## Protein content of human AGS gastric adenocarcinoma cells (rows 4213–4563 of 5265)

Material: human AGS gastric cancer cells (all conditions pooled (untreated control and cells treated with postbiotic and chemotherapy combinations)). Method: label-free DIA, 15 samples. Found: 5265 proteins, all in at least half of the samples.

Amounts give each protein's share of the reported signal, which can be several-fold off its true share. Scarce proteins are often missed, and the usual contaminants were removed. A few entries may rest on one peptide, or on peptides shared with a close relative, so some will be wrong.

UACA: 13 ppm; RABEP2: 13 ppm, detected in 14 of 15; SMAP2: 13 ppm; ACOT1: 13 ppm; NRF1: 13 ppm, detected in 14 of 15; SPTY2D1: 13 ppm; SUDS3: 13 ppm; VPS13C: 13 ppm; ITPKC: 13 ppm; SLC15A4: 13 ppm, detected in 12 of 15; NOP53: 13 ppm, detected in 11 of 15; QTRT1: 13 ppm; MCM3AP: 13 ppm, detected in 14 of 15; EEFSEC: 13 ppm; ATP2B1: 13 ppm.
ALG9: 13 ppm; UBE2G1: 13 ppm, detected in 11 of 15; AARSD1: 13 ppm; ZGPAT: 13 ppm; SDC4: 13 ppm, detected in 14 of 15; HINT3: 13 ppm, detected in 14 of 15; RUNX1: 13 ppm; ABCD1: 13 ppm; CCNYL1: 13 ppm; CKAP2: 13 ppm; UQCC3: 13 ppm, detected in 14 of 15; RHBDD2: 13 ppm, detected in 12 of 15; UPF3B: 13 ppm; SMYD3: 13 ppm, detected in 14 of 15; CALCOCO2: 13 ppm, detected in 14 of 15.
FGD4: 13 ppm, detected in 14 of 15; NME6: 13 ppm, detected in 13 of 15; DPCD: 13 ppm; CDK7: 13 ppm; MNAT1: 13 ppm; MLLT1: 13 ppm, detected in 14 of 15; TEAD1: 13 ppm; YPEL5: 13 ppm; DPY19L1: 13 ppm; NATD1: 13 ppm, detected in 10 of 15; ADNP: 13 ppm; TIMM17A: 13 ppm, detected in 14 of 15; CNPY3: 13 ppm; GMPR2: 13 ppm; NME7: 13 ppm.
MAPK8IP3: 13 ppm, detected in 12 of 15; ARAP1: 13 ppm; SNIP1: 13 ppm; SLFN5: 13 ppm; MAD2L1BP: 13 ppm, detected in 14 of 15; PSMD10: 13 ppm; SNX4: 13 ppm; SCARB1: 13 ppm; CHEK1: 13 ppm, detected in 12 of 15; CHMP4C: 13 ppm, detected in 13 of 15; RAB11FIP5: 13 ppm, detected in 14 of 15; ARRB2: 13 ppm, detected in 14 of 15; ITM2B: 13 ppm, detected in 13 of 15; PLEKHA1: 13 ppm; SELENOK: 13 ppm, detected in 13 of 15.
UNC13D: 13 ppm; CPEB4: 13 ppm; CES2: 13 ppm; NCK2: 13 ppm; CDCA8: 13 ppm, detected in 13 of 15; RAB20: 13 ppm; TBC1D15: 13 ppm; ZFAND1: 13 ppm; TOM1L1: 13 ppm; ACSL5: 13 ppm; MECP2: 13 ppm; CHUK: 13 ppm; INPP5K: 13 ppm; ECE1: 13 ppm; RRP7A: 13 ppm.
BUD13: 13 ppm, detected in 13 of 15; NT5DC3: 13 ppm; VPS72: 12 ppm, detected in 13 of 15; RABGEF1: 12 ppm; TSEN15: 12 ppm; E2F1: 12 ppm, detected in 8 of 15; PALM2AKAP2: 12 ppm, detected in 13 of 15; POGLUT1: 12 ppm; SNX18: 12 ppm, detected in 13 of 15; EXOC6B: 12 ppm; TJAP1: 12 ppm, detected in 14 of 15; RWDD4: 12 ppm; AURKB: 12 ppm, detected in 13 of 15; MOCS3: 12 ppm; SMARCAD1: 12 ppm.
MRPS18B: 12 ppm; NUDT9: 12 ppm; CD58: 12 ppm; NSUN5: 12 ppm, detected in 14 of 15; NSUN4: 12 ppm; NCAPD2: 12 ppm; TRMT12: 12 ppm, detected in 11 of 15; POLR3D: 12 ppm; RPS19BP1: 12 ppm, detected in 13 of 15; EAPP: 12 ppm; PPP4R3B: 12 ppm; POLR3A: 12 ppm; TINAGL1: 12 ppm; ERC1: 12 ppm; MFAP1: 12 ppm.
TMPPE: 12 ppm; TSR2: 12 ppm; STAM2: 12 ppm; CCNC: 12 ppm; LAMB2: 12 ppm; DERL2: 12 ppm; ANO1: 12 ppm, detected in 12 of 15; STX6: 12 ppm; ANAPC10: 12 ppm, detected in 14 of 15; THBS1: 12 ppm; DGAT1: 12 ppm, detected in 13 of 15; ELMOD2: 12 ppm; HIKESHI: 12 ppm; XPC: 12 ppm; GCC2: 12 ppm.
MED23: 12 ppm; CIAO2A: 12 ppm; COMMD3: 12 ppm; LIG3: 12 ppm; AFG2B: 12 ppm; USP19: 12 ppm; GTPBP10: 12 ppm; PANK4: 12 ppm; TMEM201: 12 ppm; QPCTL: 12 ppm, detected in 13 of 15; SBF1: 12 ppm; ING5/ING4: 12 ppm; MTMR2: 12 ppm, detected in 14 of 15; STEEP1: 12 ppm; NFKB1: 12 ppm.
PPP1R18: 12 ppm; COG4: 12 ppm; CCDC43: 12 ppm; PCYOX1L: 12 ppm, detected in 12 of 15; MZT2B: 12 ppm; RMND1: 12 ppm, detected in 14 of 15; RPF1: 12 ppm, detected in 14 of 15; SPDL1: 12 ppm, detected in 12 of 15; WDR33: 12 ppm; MGRN1/RNF157: 12 ppm, detected in 9 of 15; TMF1: 12 ppm; SLC35B1: 12 ppm, detected in 13 of 15; GINS1: 12 ppm, detected in 13 of 15; SENP3: 12 ppm; LRRC8E: 12 ppm, detected in 13 of 15.
TMED8: 12 ppm; MED1: 12 ppm; FBXO22: 12 ppm; CERT1: 12 ppm; MIDEAS: 12 ppm; TRAF6: 12 ppm; FAT1: 12 ppm; BCL2L15: 12 ppm; HELLS: 12 ppm; RIF1: 12 ppm; TDRD7: 12 ppm; MTOR: 12 ppm; VPS35L: 12 ppm; POGLUT2: 12 ppm, detected in 14 of 15; CSRP2: 12 ppm, detected in 9 of 15.
NBN: 12 ppm; DENND10P1/DENND10: 12 ppm; PLEKHA6: 12 ppm; GTF2H5: 12 ppm; MEPCE: 12 ppm; DKK1: 12 ppm, detected in 12 of 15; USP11: 12 ppm; PIK3CG: 12 ppm, detected in 10 of 15; WASHC5: 12 ppm, detected in 14 of 15; CD276: 12 ppm; PTER: 12 ppm; NUB1: 12 ppm; GCFC2: 12 ppm; MSMO1: 12 ppm, detected in 13 of 15; CWC22: 11 ppm.
STK10: 11 ppm; NUF2: 11 ppm; HS2ST1: 11 ppm; RNF167: 11 ppm, detected in 12 of 15; ARFGEF2: 11 ppm; WDR47: 11 ppm; COG7: 11 ppm; WDR45: 11 ppm; GXYLT1: 11 ppm; AMD1: 11 ppm, detected in 12 of 15; MED25: 11 ppm; SCFD2: 11 ppm; CEP170: 11 ppm; CDC37L1: 11 ppm, detected in 14 of 15; TARBP1: 11 ppm.
RASA1: 11 ppm; TSEN34: 11 ppm; RAB3A: 11 ppm, detected in 9 of 15; MRPL51: 11 ppm, detected in 14 of 15; SESN2: 11 ppm, detected in 14 of 15; KDM3B: 11 ppm, detected in 14 of 15; MED21: 11 ppm, detected in 13 of 15; PCM1: 11 ppm; ELF3: 11 ppm; NSMCE2: 11 ppm, detected in 12 of 15; ARHGEF12: 11 ppm; TMEM63B: 11 ppm; FRK: 11 ppm; SEC11C: 11 ppm; PSMG3: 11 ppm, detected in 14 of 15.
ABLIM1: 11 ppm; FKBP15: 11 ppm; USE1: 11 ppm, detected in 14 of 15; RBPJ: 11 ppm; FAM32A: 11 ppm, detected in 14 of 15; ZFP36: 11 ppm, detected in 13 of 15; BSCL2: 11 ppm, detected in 14 of 15; NLRX1: 11 ppm; INCENP: 11 ppm, detected in 10 of 15; PLEKHF2: 11 ppm; DENND1C: 11 ppm, detected in 14 of 15; ALG12: 11 ppm, detected in 11 of 15; CACTIN: 11 ppm, detected in 13 of 15; MST1R: 11 ppm; FANCI: 11 ppm.
TCEAL4: 11 ppm, detected in 13 of 15; CBLL1: 11 ppm, detected in 14 of 15; GALNT5: 11 ppm; EHHADH: 11 ppm; SLC52A2: 11 ppm, detected in 13 of 15; ARID1A: 11 ppm; SOAT2: 11 ppm, detected in 11 of 15; ZDHHC13: 11 ppm; GEMIN2: 11 ppm, detected in 14 of 15; GFOD1: 11 ppm, detected in 14 of 15; FLRT3: 11 ppm, detected in 13 of 15; BPGM: 11 ppm, detected in 12 of 15; ETV3: 11 ppm, detected in 12 of 15; PTPRU: 11 ppm, detected in 10 of 15; GPN3: 11 ppm.
PRDM2: 11 ppm; MX2: 11 ppm; PDK3: 11 ppm; EDEM3: 11 ppm; MPG: 11 ppm; ATPAF1: 11 ppm; UBE3C: 11 ppm; DHFR: 11 ppm, detected in 14 of 15; SMYD5: 11 ppm; ATG5: 11 ppm; B3GAT3: 11 ppm; ZNFX1: 11 ppm, detected in 13 of 15; MED22: 11 ppm; PLA2G4A: 11 ppm; EHBP1: 11 ppm, detected in 14 of 15.
WDR20: 11 ppm, detected in 11 of 15; MSRB2: 11 ppm; TLE3: 11 ppm; SMG1: 11 ppm, detected in 14 of 15; RINT1: 11 ppm; ARG2: 11 ppm, detected in 10 of 15; ERI1: 11 ppm; PYGO2: 11 ppm, detected in 14 of 15; NUDT1: 11 ppm; NAGA: 11 ppm; SLC29A1: 11 ppm, detected in 11 of 15; AFF4: 11 ppm; RBCK1: 11 ppm; ALPP/ALPG: 11 ppm, detected in 12 of 15; ZCCHC4: 11 ppm.
ST14: 11 ppm, detected in 14 of 15; FNBP1L: 11 ppm; SCAF1: 11 ppm; COG3: 11 ppm; DDX51: 11 ppm; MSLN: 11 ppm, detected in 13 of 15; SPG7: 11 ppm; MACO1: 11 ppm, detected in 13 of 15; COX16: 11 ppm; ZNF579: 11 ppm; VIRMA: 11 ppm; MED4: 11 ppm, detected in 14 of 15; ERF: 11 ppm, detected in 13 of 15; C1orf122: 11 ppm; ERLEC1: 11 ppm.
CHKA: 11 ppm; FRYL: 11 ppm; AP1S2: 11 ppm; RBM33: 11 ppm; CADM4: 11 ppm, detected in 14 of 15; CNOT7: 11 ppm; HTT: 11 ppm; FXYD3: 11 ppm, detected in 10 of 15; ACSF2: 11 ppm; ATP11B: 11 ppm; WNK1: 11 ppm, detected in 14 of 15; SPAG7: 11 ppm; ZCCHC8: 11 ppm; WASHC4: 11 ppm; MTMR1: 11 ppm.
SLC35E1: 11 ppm, detected in 13 of 15; ELP3: 11 ppm; ADPGK: 11 ppm; SERPINE1: 11 ppm, detected in 9 of 15; INTS7: 11 ppm; GABPA: 11 ppm; UBR1: 11 ppm; SSNA1: 11 ppm, detected in 14 of 15; NEDD4L: 11 ppm; SIN3A: 11 ppm; TOE1: 11 ppm, detected in 13 of 15; PTEN: 11 ppm, detected in 10 of 15; SHOC2: 10 ppm; NAA38: 10 ppm, detected in 13 of 15; GNL3L: 10 ppm, detected in 13 of 15.
SMARCD2: 10 ppm; IRF2BPL: 10 ppm, detected in 14 of 15; SNX17: 10 ppm; TAPT1: 10 ppm; IL1RAP: 10 ppm, detected in 11 of 15; MED14: 10 ppm, detected in 14 of 15; PPIL2: 10 ppm; IFIH1: 10 ppm, detected in 14 of 15; INPP1: 10 ppm, detected in 10 of 15; KRI1: 10 ppm; VPS50: 10 ppm, detected in 13 of 15; MCUB: 10 ppm, detected in 11 of 15; GGA3: 10 ppm; FAM246B/FAM246A: 10 ppm, detected in 8 of 15; FAM83B: 10 ppm.
DDX31: 10 ppm; PRKAB2: 10 ppm, detected in 14 of 15; BSDC1: 10 ppm; TRIOBP: 10 ppm, detected in 10 of 15; RBM15B: 10 ppm, detected in 13 of 15; TSSC4: 10 ppm; CLK3: 10 ppm, detected in 14 of 15; NVL: 10 ppm; DNAJC2: 10 ppm; GBA2: 10 ppm, detected in 13 of 15; SLC12A9: 10 ppm; DHTKD1: 10 ppm, detected in 12 of 15; STBD1: 10 ppm, detected in 14 of 15; COG8: 10 ppm; MYO5C: 10 ppm.
TAOK2: 10 ppm; NCAPG: 10 ppm; SURF2: 10 ppm, detected in 13 of 15; STARD10: 10 ppm; ARFRP1: 10 ppm; TMEM238: 10 ppm, detected in 13 of 15.